## D-alanyl carrier protein (dltC), Clostridioides difficile [Q183T8]

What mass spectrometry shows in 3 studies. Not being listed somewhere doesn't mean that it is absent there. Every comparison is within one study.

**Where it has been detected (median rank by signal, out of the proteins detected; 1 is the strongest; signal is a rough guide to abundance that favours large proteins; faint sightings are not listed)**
cultured cells [no. 190 of 1700 (2 studies, 170 to 220)]
cultured cells (Clostridioides difficile with Agathobacter rectalis) [no. 210 of 1700 (1 study)]

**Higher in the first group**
co-culture with Bifidobacterium longum (separated by transwell membrane, 10 h) vs monoculture [Clostridioides difficile ATCC 9689 cells grown in RCM medium in a transwell bottom chamber]: 3.2× (n=4)